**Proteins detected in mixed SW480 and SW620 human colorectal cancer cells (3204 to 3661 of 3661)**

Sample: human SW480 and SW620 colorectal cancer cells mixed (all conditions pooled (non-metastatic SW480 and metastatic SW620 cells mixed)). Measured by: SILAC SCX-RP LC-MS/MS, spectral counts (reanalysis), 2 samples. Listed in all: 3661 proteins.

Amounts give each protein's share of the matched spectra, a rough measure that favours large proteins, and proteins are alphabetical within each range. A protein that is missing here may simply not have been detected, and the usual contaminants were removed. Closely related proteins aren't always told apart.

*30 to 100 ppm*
gene	accession	protein name
AAR2	Q9Y312	Protein AAR2 homolog
ABCB10	Q9NRK6	ATP-binding cassette sub-family B member 10, mitochondrial
ABHD17B	Q5VST6	Alpha/beta hydrolase domain-containing protein 17B
ACBD6	Q9BR61	Acyl-CoA-binding domain-containing protein 6
ACOT13	Q9NPJ3	Acyl-coenzyme A thioesterase 13
ACSL5	Q9ULC5	Long-chain-fatty-acid--CoA ligase 5
ACTR5	Q9H9F9	Actin-related protein 5
ADPRS	Q9NX46	ADP-ribosylhydrolase ARH3
AGFG2	O95081	Arf-GAP domain and FG repeat-containing protein 2
AGO1	Q9UL18	Protein argonaute-1
AGPAT3	Q9NRZ7	1-acyl-sn-glycerol-3-phosphate acyltransferase gamma
AGRN	O00468	Agrin
AIF1L	Q9BQI0	Allograft inflammatory factor 1-like
AKAP17A	Q02040	A-kinase anchor protein 17A
AKAP9	Q99996	A-kinase anchor protein 9
ALDH6A1	Q02252	Methylmalonate-semialdehyde/malonate-semialdehyde dehydrogenase [acylating], mitochondrial
ALG5	Q9Y673	Dolichyl-phosphate beta-glucosyltransferase
ANK3	Q12955	Ankyrin-3
ANKLE2	Q86XL3	Ankyrin repeat and LEM domain-containing protein 2
APOE	P02649	Apolipoprotein E
APOL2	Q9BQE5	Apolipoprotein L2
ARAF	P10398	Serine/threonine-protein kinase A-Raf
ARAP3	Q8WWN8	Arf-GAP with Rho-GAP domain, ANK repeat and PH domain-containing protein 3
ARFGAP3	Q9NP61	ADP-ribosylation factor GTPase-activating protein 3
ARFIP2	P53365	Arfaptin-2
ARG2	P78540	Arginase-2, mitochondrial
ARHGAP12	Q8IWW6	Rho GTPase-activating protein 12
ARHGAP45	Q92619	Rho GTPase-activating protein 45
ARHGEF18	Q6ZSZ5	Rho guanine nucleotide exchange factor 18
ARPP19	P56211	cAMP-regulated phosphoprotein 19
ARRB2	P32121	Beta-arrestin-2
ASF1A	Q9Y294	Histone chaperone ASF1A
ASMTL	O95671	Probable bifunctional dTTP/UTP pyrophosphatase/methyltransferase protein
ASRGL1	Q7L266	Isoaspartyl peptidase/L-asparaginase
ATG4B	Q9Y4P1	Cysteine protease ATG4B
ATM	Q13315	Serine-protein kinase ATM
ATP1B1	P05026	Sodium/potassium-transporting ATPase subunit beta-1
ATP5F1E	P56381	ATP synthase F(1) complex subunit epsilon, mitochondrial
ATP5ME	P56385	ATP synthase F(0) complex subunit e, mitochondrial
ATP6V0A2	Q9Y487	V-type proton ATPase 116 kDa subunit a 2
ATP6V1F	Q16864	V-type proton ATPase subunit F
ATXN2	Q99700	Ataxin-2
BACC1	Q8IXM2	BPTF-associated chromatin complex component 1
BAZ1A	Q9NRL2	Bromodomain adjacent to zinc finger domain protein 1A
BAZ2A	Q9UIF9	Bromodomain adjacent to zinc finger domain protein 2A
BCS1L	Q9Y276	Mitochondrial chaperone BCS1
BLM	P54132	RecQ-like DNA helicase BLM
BNC1	Q01954	Zinc finger protein basonuclin-1
BRD8	Q9H0E9	Bromodomain-containing protein 8
C12orf57	Q99622	Protein C10
C15orf40	Q8WUR7	UPF0235 protein C15orf40
C1orf198	Q9H425	Uncharacterized protein C1orf198
C4A	P0C0L4	Complement C4-A
C5orf24	Q7Z6I8	UPF0461 protein C5orf24
CACUL1	Q86Y37	CDK2-associated and cullin domain-containing protein 1
CALCOCO1	Q9P1Z2	Calcium-binding and coiled-coil domain-containing protein 1
CAMK4	Q16566	Calcium/calmodulin-dependent protein kinase type IV
CAMSAP1	Q5T5Y3	Calmodulin-regulated spectrin-associated protein 1
CAMSAP2	Q08AD1	Calmodulin-regulated spectrin-associated protein 2
CAPN7	Q9Y6W3	Calpain-7
CARMIL1	Q5VZK9	F-actin-uncapping protein LRRC16A
CARMIL2	Q6F5E8	Capping protein, Arp2/3 and myosin-I linker protein 2
CASC3	O15234	Protein CASC3
CASP2	P42575	Caspase-2
CAVIN1	Q6NZI2	Caveolae-associated protein 1
CBL	P22681	E3 ubiquitin-protein ligase CBL
CBLL1	Q75N03	E3 ubiquitin-protein ligase Hakai
CBX8	Q9HC52	Chromobox protein homolog 8
CC2D1B	Q5T0F9	Coiled-coil and C2 domain-containing protein 1B
CCDC168	Q8NDH2	Leucine-rich repeat transmembrane protein CCDC168
CCDC9	Q9Y3X0	Coiled-coil domain-containing protein 9
CCNB2	O95067	G2/mitotic-specific cyclin-B2
CCS	O14618	Copper chaperone for superoxide dismutase
CD46	P15529	Membrane cofactor protein
CD99	P14209	CD99 antigen
CDC16	Q13042	Cell division cycle protein 16 homolog
CDC27	P30260	Cell division cycle protein 27 homolog
CDH13	P55290	Cadherin-13
CDK11A	Q9UQ88	Cyclin-dependent kinase 11A
CDK4	P11802	Cyclin-dependent kinase 4
CDK5	Q00535	Cyclin-dependent kinase 5
CDKN2AIPNL	Q96HQ2	CDKN2AIP N-terminal-like protein
CEBPB	P17676	CCAAT/enhancer-binding protein beta
CENPC	Q03188	Centromere protein C
CEP41	Q9BYV8	Centrosomal protein of 41 kDa
CFAP298	P57076	Cilia- and flagella-associated protein 298
CHCHD6	Q9BRQ6	MICOS complex subunit MIC25
CHD8	Q9HCK8	Chromodomain-helicase-DNA-binding protein 8
CHLSN	Q9BRJ6	Protein cholesin
CHMP5	Q9NZZ3	Charged multivesicular body protein 5
CHMP6	Q96FZ7	Charged multivesicular body protein 6
CLCN7	P51798	H(+)/Cl(-) exchange transporter 7
CLDN12	P56749	Claudin-12
CLNS1A	P54105	Methylosome subunit pICln
CLU	P10909	Clusterin
CMC2	Q9NRP2	COX assembly mitochondrial protein 2 homolog
CNTNAP3B	Q96NU0	Contactin-associated protein-like 3B
COA3	Q9Y2R0	Cytochrome c oxidase assembly factor 3 homolog, mitochondrial
COG3	Q96JB2	Conserved oligomeric Golgi complex subunit 3
COG5	Q9UP83	Conserved oligomeric Golgi complex subunit 5
COL6A1	P12109	Collagen alpha-1(VI) chain
CORO7	P57737	Coronin-7
COX6B1	P14854	Cytochrome c oxidase subunit 6B1
CPSF4	O95639	Cleavage and polyadenylation specificity factor subunit 4
CRAT	P43155	Carnitine O-acetyltransferase
CRYBG2	Q8N1P7	Beta/gamma crystallin domain-containing protein 2
CTU1	Q7Z7A3	Cytoplasmic tRNA 2-thiolation protein 1
CYBA	P13498	Cytochrome b-245 light chain
CZIB	Q9NWV4	CXXC motif containing zinc binding protein
DAXX	Q9UER7	Death domain-associated protein 6
DCAF1	Q9Y4B6	DDB1- and CUL4-associated factor 1
DCAF16	Q9NXF7	DDB1- and CUL4-associated factor 16
DCAKD	Q8WVC6	Dephospho-CoA kinase domain-containing protein
DCTN4	Q9UJW0	Dynactin subunit 4
DGKH	Q86XP1	Diacylglycerol kinase eta
DHPS	P49366	Deoxyhypusine synthase
DHRS2	Q13268	Dehydrogenase/reductase SDR family member 2, mitochondrial
DHX37	Q8IY37	Probable ATP-dependent RNA helicase DHX37
DHX57	Q6P158	Putative ATP-dependent RNA helicase DHX57
DMAP1	Q9NPF5	DNA methyltransferase 1-associated protein 1
DNAJB4	Q9UDY4	DnaJ homolog subfamily B member 4
DNAJC21	Q5F1R6	DnaJ homolog subfamily C member 21
DOP1B	Q9Y3R5	Protein DOP1B
DPP7	Q9UHL4	Dipeptidyl peptidase 2
DST	Q03001	Dystonin
DUS2	Q9NX74	tRNA-dihydrouridine(20) synthase [NAD(P)+]-like
DUSP11	O75319	RNA/RNP complex-1-interacting phosphatase
DYNLT1	P63172	Dynein light chain Tctex-type 1
EDAR	Q9UNE0	Tumor necrosis factor receptor superfamily member EDAR
EIF1AD	Q8N9N8	Probable RNA-binding protein EIF1AD
EIF4G3	O43432	Eukaryotic translation initiation factor 4 gamma 3
ELMO2	Q96JJ3	Engulfment and cell motility protein 2
ELP2	Q6IA86	Elongator complex protein 2
ELP5	Q8TE02	Elongator complex protein 5
EPB41L5	Q9HCM4	Band 4.1-like protein 5
EPHX1	P07099	Epoxide hydrolase 1
ERAL1	O75616	GTPase Era, mitochondrial
ERAP1	Q9NZ08	Endoplasmic reticulum aminopeptidase 1
ERBIN	Q96RT1	Erbin
EXOC6	Q8TAG9	Exocyst complex component 6
EXPH5	Q8NEV8	Exophilin-5
F11R	Q9Y624	Junctional adhesion molecule A
FABP3	P05413	Fatty acid-binding protein, heart
FAT1	Q14517	Protocadherin Fat 1
FHOD1	Q9Y613	FH1/FH2 domain-containing protein 1
FLAD1	Q8NFF5	FAD synthase
FLYWCH2	Q96CP2	FLYWCH family member 2
FMNL2	Q96PY5	Formin-like protein 2
FNTA	P49354	Protein farnesyltransferase/geranylgeranyltransferase type-1 subunit alpha
FOCAD	Q5VW36	Focadhesin
FOSL2	P15408	Fos-related antigen 2
FTSJ1	Q9UET6	tRNA (cytidine(32)/guanosine(34)-2'-O)-methyltransferase
FUCA1	P04066	Tissue alpha-L-fucosidase
FUNDC2	Q9BWH2	FUN14 domain-containing protein 2
GABPA	Q06546	GA-binding protein alpha chain
GALK2	Q01415	N-acetylgalactosamine kinase
GATAD2B	Q8WXI9	Transcriptional repressor p66-beta
GBA1	P04062	Lysosomal acid glucosylceramidase
GCDH	Q92947	Glutaryl-CoA dehydrogenase, mitochondrial
GEMIN4	P57678	Gem-associated protein 4
GFM2	Q969S9	Ribosome-releasing factor 2, mitochondrial
GGA3	Q9NZ52	ADP-ribosylation factor-binding protein GGA3
GLTP	Q9NZD2	Glycolipid transfer protein
GNL3L	Q9NVN8	Guanine nucleotide-binding protein-like 3-like protein
GNPAT	O15228	Dihydroxyacetone phosphate acyltransferase
GPR155	Q7Z3F1	Lysosomal cholesterol signaling protein
GPRC5A	Q8NFJ5	Retinoic acid-induced protein 3
GPSM2	P81274	G-protein-signaling modulator 2
GSDMD	P57764	Gasdermin-D
GTF2E1	P29083	General transcription factor IIE subunit 1
GTF2H2C	Q6P1K8	General transcription factor IIH subunit 2-like protein
GTF3C5	Q9Y5Q8	General transcription factor 3C polypeptide 5
GTPBP2	Q9BX10	GTP-binding protein 2
GULP1	Q9UBP9	PTB domain-containing engulfment adapter protein 1
GYS1	P13807	Glycogen [starch] synthase, muscle
H2AX	P16104	Histone H2AX
HAUS1	Q96CS2	HAUS augmin-like complex subunit 1
HAUS3	Q68CZ6	HAUS augmin-like complex subunit 3
HECTD3	Q5T447	E3 ubiquitin-protein ligase HECTD3
HELZ2	Q9BYK8	3'-5' exoribonuclease HELZ2
HEXIM1	O94992	Protein HEXIM1
HIGD1A	Q9Y241	HIG1 domain family member 1A, mitochondrial
HLA-B	P01889	HLA class I histocompatibility antigen, B alpha chain
HMG20A	Q9NP66	High mobility group protein 20A
HSD17B8	Q92506	(3R)-3-hydroxyacyl-CoA dehydrogenase
HSF1	Q00613	Heat shock factor protein 1
HTT	P42858	Huntingtin
HYPK	Q9NX55	Huntingtin-interacting protein K
IBA57	Q5T440	Iron-sulfur cluster assembly factor IBA57, mitochondrial
ICAM1	P05362	Intercellular adhesion molecule 1
IFITM2	Q01629	Interferon-induced transmembrane protein 2
IFNGR1	P15260	Interferon gamma receptor 1
INO80	Q9ULG1	Chromatin-remodeling ATPase INO80
INPP5K	Q9BT40	Inositol polyphosphate 5-phosphatase K
INTS1	Q8N201	Integrator complex subunit 1
ITGB5	P18084	Integrin beta-5
ITSN2	Q9NZM3	Intersectin-2
JMJD6	Q6NYC1	Bifunctional arginine demethylase and lysyl-hydroxylase JMJD6
JUN	P05412	Transcription factor Jun
JUNB	P17275	Transcription factor JunB
KIF1A	Q12756	Kinesin-like protein KIF1A
KIFC1	Q9BW19	Kinesin-like protein KIFC1
KIN	O60870	DNA/RNA-binding protein KIN17
KNOP1	Q1ED39	Lysine-rich nucleolar protein 1
LACTB2	Q53H82	Endoribonuclease LACTB2
LAPTM4A	Q15012	Lysosomal-associated transmembrane protein 4A
LAT2	Q9GZY6	Linker for activation of T-cells family member 2
LCN2	P80188	Neutrophil gelatinase-associated lipocalin
LDAH	Q9H6V9	Lipid droplet-associated hydrolase
LEO1	Q8WVC0	RNA polymerase-associated protein LEO1
LIMD1	Q9UGP4	LIM domain-containing protein 1
LNPEP	Q9UIQ6	Leucyl-cystinyl aminopeptidase
LSM14B	Q9BX40	Protein LSM14 homolog B
LSM5	Q9Y4Y9	U6 snRNA-associated Sm-like protein LSm5
LUZP1	Q86V48	Leucine zipper protein 1
LZTFL1	Q9NQ48	Leucine zipper transcription factor-like protein 1
MAFF	Q9ULX9	Transcription factor MafF
MAGI3	Q5TCQ9	Membrane-associated guanylate kinase, WW and PDZ domain-containing protein 3
MAPK3	P27361	Mitogen-activated protein kinase 3
MAPRE2	Q15555	Microtubule-associated protein RP/EB family member 2
MBOAT7	Q96N66	Membrane-bound acylglycerophosphatidylinositol O-acyltransferase MBOAT7
MCAM	P43121	Cell surface glycoprotein MUC18
MED12	Q93074	Mediator of RNA polymerase II transcription subunit 12
MED20	Q9H944	Mediator of RNA polymerase II transcription subunit 20
METTL1	Q9UBP6	tRNA (guanine-N(7)-)-methyltransferase
METTL5	Q9NRN9	rRNA N(6)-adenosine-methyltransferase METTL5
MFF	Q9GZY8	Mitochondrial fission factor
MFN2	O95140	Mitofusin-2
MIB1	Q86YT6	E3 ubiquitin-protein ligase MIB1
MICALL1	Q8N3F8	MICAL-like protein 1
MID1	O15344	E3 ubiquitin-protein ligase Midline-1
MOB2	Q70IA6	MOB kinase activator 2
MORF4L2	Q15014	Mortality factor 4-like protein 2
MPG	P29372	DNA-3-methyladenine glycosylase
MPP7	Q5T2T1	MAGUK p55 subfamily member 7
MRPL2	Q5T653	Large ribosomal subunit protein uL2m
MRPL21	Q7Z2W9	Large ribosomal subunit protein bL21m
MRPL22	Q9NWU5	Large ribosomal subunit protein uL22m
MRPL30	Q8TCC3	Large ribosomal subunit protein uL30m
MRPL42	Q9Y6G3	Large ribosomal subunit protein mL42
MRPL45	Q9BRJ2	Large ribosomal subunit protein mL45
MRPL55	Q7Z7F7	Large ribosomal subunit protein mL55
MRPS10	P82664	Small ribosomal subunit protein uS10m
MRPS15	P82914	Small ribosomal subunit protein uS15m
MRPS21	P82921	Small ribosomal subunit protein bS21m
MRPS33	Q9Y291	Small ribosomal subunit protein mS33
MTG1	Q9BT17	Mitochondrial ribosome-associated GTPase 1
MYO9B	Q13459	Unconventional myosin-IXb
NAA30	Q147X3	N-alpha-acetyltransferase 30
NAB2	Q15742	NGFI-A-binding protein 2
NCAPH2	Q6IBW4	Condensin-2 complex subunit H2
NDRG1	Q92597	Protein NDRG1
NDUFA12	Q9UI09	NADH dehydrogenase [ubiquinone] 1 alpha subcomplex subunit 12
NDUFB6	O95139	NADH dehydrogenase [ubiquinone] 1 beta subcomplex subunit 6
NEK7	Q8TDX7	Serine/threonine-protein kinase Nek7
NELFCD	Q8IXH7	Negative elongation factor C/D
NFX1	Q12986	Transcriptional repressor NF-X1
NGDN	Q8NEJ9	Neuroguidin
NIBAN1	Q9BZQ8	Protein Niban 1
NISCH	Q9Y2I1	Nischarin
NOA1	Q8NC60	Nitric oxide-associated protein 1
NOP53	Q9NZM5	Ribosome biogenesis protein NOP53
NRP1	O14786	Neuropilin-1
NSMCE2	Q96MF7	E3 SUMO-protein ligase NSE2
NT5C2	P49902	Cytosolic purine 5'-nucleotidase
NT5C3A	Q9H0P0	Cytosolic 5'-nucleotidase 3A
NTPCR	Q9BSD7	Cancer-related nucleoside-triphosphatase
NUB1	Q9Y5A7	NEDD8 ultimate buster 1
NUBP2	Q9Y5Y2	Cytosolic Fe-S cluster assembly factor NUBP2
NUDCD3	Q8IVD9	NudC domain-containing protein 3
NUDT1	P36639	Oxidized purine nucleoside triphosphate hydrolase
OARD1	Q9Y530	ADP-ribose glycohydrolase OARD1
OGT	O15294	UDP-N-acetylglucosamine--peptide N-acetylglucosaminyltransferase 110 kDa subunit
ORC5	O43913	Origin recognition complex subunit 5
OSBPL5	Q9H0X9	Oxysterol-binding protein-related protein 5
OTULIN	Q96BN8	Ubiquitin thioesterase otulin
P4HA2	O15460	Prolyl 4-hydroxylase subunit alpha-2
PACSIN3	Q9UKS6	Protein kinase C and casein kinase substrate in neurons protein 3
PANK2	Q9BZ23	Pantothenate kinase 2, mitochondrial
PARP4	Q9UKK3	Protein mono-ADP-ribosyltransferase PARP4
PATJ	Q8NI35	InaD-like protein
PAXIP1	Q6ZW49	PAX-interacting protein 1
PBK	Q96KB5	Lymphokine-activated killer T-cell-originated protein kinase
PCBD1	P61457	Pterin-4-alpha-carbinolamine dehydratase
PDCD10	Q9BUL8	Programmed cell death protein 10
PDE4D	Q08499	3',5'-cyclic-AMP phosphodiesterase 4D
PEG10	Q86TG7	Retrotransposon-derived protein PEG10
PEX14	O75381	Peroxisomal membrane protein PEX14
PHC2	Q8IXK0	Polyhomeotic-like protein 2
PHKA1	P46020	Phosphorylase b kinase regulatory subunit alpha, skeletal muscle isoform
PHPT1	Q9NRX4	14 kDa phosphohistidine phosphatase
PIGT	Q969N2	GPI-anchor transamidase component PIGT
PIK3R1	P27986	Phosphatidylinositol 3-kinase regulatory subunit alpha
PIP4P1	Q86T03	Type 1 phosphatidylinositol 4,5-bisphosphate 4-phosphatase
PLAUR	Q03405	Urokinase plasminogen activator surface receptor
PLCD3	Q8N3E9	1-phosphatidylinositol 4,5-bisphosphate phosphodiesterase delta-3
PLK1	P53350	Serine/threonine-protein kinase PLK1
POGLUT1	Q8NBL1	Protein O-glucosyltransferase 1
POLE	Q07864	DNA polymerase epsilon catalytic subunit A
POLE3	Q9NRF9	DNA polymerase epsilon subunit 3
POLE4	Q9NR33	DNA polymerase epsilon subunit 4
POLR2I	P36954	DNA-directed RNA polymerase II subunit RPB9
PPCS	Q9HAB8	Phosphopantothenate--cysteine ligase
PPIL2	Q13356	RING-type E3 ubiquitin-protein ligase PPIL2
PPP1R9A	Q9ULJ8	Neurabin-1
PPP2CA	P67775	Serine/threonine-protein phosphatase 2A catalytic subunit alpha isoform
PPP3CA	Q08209	Protein phosphatase 3 catalytic subunit alpha
PPP4R1	Q8TF05	Serine/threonine-protein phosphatase 4 regulatory subunit 1
PRKRIP1	Q9H875	PRKR-interacting protein 1
PRPF38B	Q5VTL8	Pre-mRNA-splicing factor 38B
PSMB1	P20618	Proteasome subunit beta type-1
PSMB2	P49721	Proteasome subunit beta type-2
PTDSS1	P48651	Phosphatidylserine synthase 1
PTGFRN	Q9P2B2	Prostaglandin F2 receptor negative regulator
PTGR1	Q14914	Prostaglandin reductase 1
PTPRK	Q15262	Receptor-type tyrosine-protein phosphatase kappa
PYGO2	Q9BRQ0	Pygopus homolog 2
RAB13	P51153	Ras-related protein Rab-13
RAB17	Q9H0T7	Ras-related protein Rab-17
RAB32	Q13637	Ras-related protein Rab-32
RAB5B	P61020	Ras-related protein Rab-5B
RAB8B	Q92930	Ras-related protein Rab-8B
RABEPK	Q7Z6M1	Rab9 effector protein with kelch motifs
RALBP1	Q15311	RalA-binding protein 1
RALGAPB	Q86X10	Ral GTPase-activating protein subunit beta
RASA3	Q14644	Ras GTPase-activating protein 3
RB1	P06400	Retinoblastoma-associated protein
RBCK1	Q9BYM8	RanBP-type and C3HC4-type zinc finger-containing protein 1
RBFOX2	O43251	RNA binding protein fox-1 homolog 2
RBM15B	Q8NDT2	Putative RNA-binding protein 15B
RBM5	P52756	RNA-binding protein 5
RBM6	P78332	RNA-binding protein 6
RBMX2	Q9Y388	RNA-binding motif protein, X-linked 2
RBPJ	Q06330	Recombining binding protein suppressor of hairless
RCL1	Q9Y2P8	RNA 3'-terminal phosphate cyclase-like protein
REEP4	Q9H6H4	Receptor expression-enhancing protein 4
RETSAT	Q6NUM9	All-trans-retinol 13,14-reductase
RGPD5	Q99666	RANBP2-like and GRIP domain-containing protein 5/6
RGS14	O43566	Regulator of G-protein signaling 14
RICTOR	Q6R327	Rapamycin-insensitive companion of mTOR
RLBP1	P12271	Retinaldehyde-binding protein 1
RLIG1	Q8N999	RNA ligase 1
RMDN3	Q96TC7	Regulator of microtubule dynamics protein 3
RNF24	Q9Y225	RING finger protein 24
ROBO1	Q9Y6N7	Roundabout homolog 1
RP1	P56715	Oxygen-regulated protein 1
RPAP1	Q9BWH6	RNA polymerase II-associated protein 1
RPL26L1	Q9UNX3	Ribosomal protein uL24-like
RPL37	P61927	Large ribosomal subunit protein eL37
RPRD1A	Q96P16	Regulation of nuclear pre-mRNA domain-containing protein 1A
RRAS	P10301	Ras-related protein R-Ras
RREB1	Q92766	Ras-responsive element-binding protein 1
RRM2	P31350	Ribonucleoside-diphosphate reductase subunit M2
RSBN1L	Q6PCB5	Lysine-specific demethylase RSBN1L
RTN4IP1	Q8WWV3	NAD(P)H oxidoreductase RTN4IP1, mitochondrial
RUNX1	Q01196	Runt-related transcription factor 1
SAR1B	Q9Y6B6	Small COPII coat GTPase SAR1B
SCAF8	Q9UPN6	SR-related and CTD-associated factor 8
SEC24A	O95486	Protein transport protein Sec24A
SENP1	Q9P0U3	Sentrin-specific protease 1
SENP3	Q9H4L4	Sentrin-specific protease 3
SH3BP4	Q9P0V3	SH3 domain-binding protein 4
SH3GLB2	Q9NR46	Endophilin-B2
SHROOM1	Q2M3G4	Protein Shroom1
SLAIN2	Q9P270	SLAIN motif-containing protein 2
SLC16A6	O15403	Monocarboxylate transporter 7
SLC19A1	P41440	Reduced folate transporter
SLC1A4	P43007	Neutral amino acid transporter A
SLC27A4	Q6P1M0	Long-chain fatty acid transport protein 4
SLC35A4	L0R6Q1	SLC35A4 upstream open reading frame protein
SLC6A8	P48029	Sodium- and chloride-dependent creatine transporter 1
SLFN5	Q08AF3	Schlafen family member 5
SMARCAL1	Q9NZC9	SWI/SNF-related matrix-associated actin-dependent regulator of chromatin subfamily A-like protein 1
SNF8	Q96H20	Vacuolar-sorting protein SNF8
SP3	Q02447	Transcription factor Sp3
SPAG5	Q96R06	Sperm-associated antigen 5
SPAG7	O75391	Sperm-associated antigen 7
SPATS2L	Q9NUQ6	SPATS2-like protein
SPEN	Q96T58	Msx2-interacting protein
SPG7	Q9UQ90	Mitochondrial inner membrane m-AAA protease component paraplegin
SPIN1	Q9Y657	Spindlin-1
SPNS1	Q9H2V7	Protein spinster homolog 1
SPRY4	Q9C004	Protein sprouty homolog 4
SPTLC2	O15270	Serine palmitoyltransferase 2
SRBD1	Q8N5C6	S1 RNA-binding domain-containing protein 1
SRCAP	Q6ZRS2	Helicase SRCAP
SRSF8	Q9BRL6	Serine/arginine-rich splicing factor 8
STAG1	Q8WVM7	Cohesin subunit SA-1
STAT5B	P51692	Signal transducer and activator of transcription 5B
STEAP1	Q9UHE8	STEAP1 protein
STK10	O94804	Serine/threonine-protein kinase 10
STK3	Q13188	Serine/threonine-protein kinase 3
STRA6	Q9BX79	Receptor for retinol uptake STRA6
STX5	Q13190	Syntaxin-5
STX6	O43752	Syntaxin-6
SURF1	Q15526	Surfeit locus protein 1
SURF2	Q15527	Surfeit locus protein 2
SYNJ2	O15056	Synaptojanin-2
SYNRG	Q9UMZ2	Synergin gamma
SZRD1	Q7Z422	SUZ RNA-binding domain-containing
TACSTD2	P09758	Tumor-associated calcium signal transducer 2
TAOK1	Q7L7X3	Serine/threonine-protein kinase TAO1
TARBP1	Q13395	tRNA (guanosine(18)-2'-O)-methyltransferase TARBP1
TARS2	Q9BW92	Threonine--tRNA ligase, mitochondrial
TBC1D4	O60343	TBC1 domain family member 4
TBC1D9B	Q66K14	TBC1 domain family member 9B
TBPL1	P62380	TATA box-binding protein-like 1
TCP11L1	Q9NUJ3	T-complex protein 11-like protein 1
TECPR1	Q7Z6L1	Tectonin beta-propeller repeat-containing protein 1
TENT4B	Q8NDF8	Terminal nucleotidyltransferase 4B
THNSL1	Q8IYQ7	Threonine synthase-like 1
TIA1	P31483	Cytotoxic granule associated RNA binding protein TIA1
TIMM8B	Q9Y5J9	Mitochondrial import inner membrane translocase subunit Tim8 B
TM7SF3	Q9NS93	Transmembrane 7 superfamily member 3
TMEM11	P17152	Transmembrane protein 11, mitochondrial
TMEM45B	Q96B21	Transmembrane protein 45B
TMX3	Q96JJ7	Protein disulfide-isomerase TMX3
TNFRSF10B	O14763	Tumor necrosis factor receptor superfamily member 10B
TOM1L2	Q6ZVM7	TOM1-like protein 2
TOX4	O94842	TOX high mobility group box family member 4
TRAF2	Q12933	TNF receptor-associated factor 2
TRIM32	Q13049	E3 ubiquitin-protein ligase TRIM32
TRIP4	Q15650	Activating signal cointegrator 1
TRMT11	Q7Z4G4	tRNA (guanine(10)-N(2))-methyltransferase TRMT11
TRMT5	Q32P41	tRNA (guanine(37)-N(1))-methyltransferase
TSEN34	Q9BSV6	tRNA-splicing endonuclease subunit Sen34
TSPYL1	Q9H0U9	Testis-specific Y-encoded-like protein 1
TTC16	Q8NEE8	Tetratricopeptide repeat protein 16
TTC5	Q8N0Z6	Tetratricopeptide repeat protein 5
TTF2	Q9UNY4	Transcription termination factor 2
TWNK	Q96RR1	Twinkle mtDNA helicase
UBE4B	O95155	Ubiquitin conjugation factor E4 B
UGCG	Q16739	Ceramide glucosyltransferase
URB2	Q14146	Unhealthy ribosome biogenesis protein 2 homolog
USP22	Q9UPT9	Ubiquitin carboxyl-terminal hydrolase 22
USP28	Q96RU2	Ubiquitin carboxyl-terminal hydrolase 28
USP34	Q70CQ2	Ubiquitin carboxyl-terminal hydrolase 34
VPS16	Q9H269	Vacuolar protein sorting-associated protein 16 homolog
VPS33B	Q9H267	Vacuolar protein sorting-associated protein 33B
VPS53	Q5VIR6	Vacuolar protein sorting-associated protein 53 homolog
VRK1	Q99986	Serine/threonine-protein kinase VRK1
WARS2	Q9UGM6	Tryptophan--tRNA ligase, mitochondrial
WDR6	Q9NNW5	tRNA (34-2'-O)-methyltransferase regulator WDR6
WWP2	O00308	NEDD4-like E3 ubiquitin-protein ligase WWP2
XPC	Q01831	DNA repair protein complementing XP-C cells
XPO4	Q9C0E2	Exportin-4
YES1	P07947	Tyrosine-protein kinase Yes
YTHDF1	Q9BYJ9	YTH domain-containing family protein 1
ZAP70	P43403	Tyrosine-protein kinase ZAP-70
ZCCHC17	Q9NP64	Zinc finger CCHC domain-containing protein 17
ZDHHC13	Q8IUH4	Palmitoyltransferase ZDHHC13
ZFC3H1	O60293	Zinc finger C3H1 domain-containing protein
ZFY	P08048	Zinc finger Y-chromosomal protein
ZFYVE16	Q7Z3T8	Zinc finger FYVE domain-containing protein 16
ZFYVE26	Q68DK2	Zinc finger FYVE domain-containing protein 26
ZGPAT	Q8N5A5	Zinc finger CCCH-type with G patch domain-containing protein
ZNG1E	Q5RIA9	Zinc-regulated GTPase metalloprotein activator 1E
ZNRF3	Q9ULT6	E3 ubiquitin-protein ligase ZNRF3